ATP2C1, Calcium-transporting ATPase in Canis lupus

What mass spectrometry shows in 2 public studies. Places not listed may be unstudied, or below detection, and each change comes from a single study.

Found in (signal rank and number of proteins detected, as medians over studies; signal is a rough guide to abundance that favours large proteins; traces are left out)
* endothelial colony-forming cells | rank 2800 of 7200 (1 study)

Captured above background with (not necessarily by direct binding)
* anti-GFP pull-downs from MDCK-C7 cells expressing tagged human claudins or GFP; claudin 1 pull-down vs GFP alone: 2.1-fold (n=4)
* anti-GFP pull-downs from MDCK-C7 cells expressing tagged human claudins or GFP; claudin 2 pull-down vs GFP alone: 2.2-fold (n=4)